TUBA1 – Tubulin alpha-1 chain, Oryza sativa

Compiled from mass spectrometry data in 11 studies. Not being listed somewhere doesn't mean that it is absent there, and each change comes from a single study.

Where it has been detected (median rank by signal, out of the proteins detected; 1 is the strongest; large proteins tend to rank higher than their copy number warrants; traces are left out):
shoot (Oryza sativa with Rhizoctonia solani) | rank 240 of 4300 (1 study)
shoot | rank 270 of 4300 (1 study)
leaf | rank 330 of 6200 (7 studies, 200 to 4000)
seed | rank 390 of 6000 (1 study)
anther | rank 290 of 1700 (1 study)
seedling | rank 650 of 4200 (1 study)
leaf (Oryza sativa with Schizotetranychus oryzae) | rank 300 of 510 (1 study)
cultured cells | rank 600 of 1900 (1 study)
leaf (Oryza sativa with Magnaporthe oryzae) | rank 810 of 2300 (1 study)

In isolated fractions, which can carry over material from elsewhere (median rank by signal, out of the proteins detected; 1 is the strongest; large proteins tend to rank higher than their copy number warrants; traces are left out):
shoot, extracellular vesicles | rank 92 of 3900 (1 study)
shoot, extracellular vesicles (Oryza sativa with Rhizoctonia solani) | rank 86 of 3300 (1 study)

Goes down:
leaves of greenhouse-grown Oryza sativa cv. Nipponbare plants; Schizotetranychus oryzae infestation vs control: 1.7x (n=3)